Putative mitochondrial 37S ribosomal protein MRPS12 (orf19.9974) in Candida albicans

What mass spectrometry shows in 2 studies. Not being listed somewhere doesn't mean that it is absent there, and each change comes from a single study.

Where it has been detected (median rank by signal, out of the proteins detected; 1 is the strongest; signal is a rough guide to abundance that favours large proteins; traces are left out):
cultured cells — #1400 of 3300 (1 study)
bone marrow-derived macrophages (Mus musculus with Candida albicans) — #5000 of 9300 (1 study)

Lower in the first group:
Lee medium vs YNB minimal medium — Candida albicans SC5314 cells — 2.8-fold (n=4)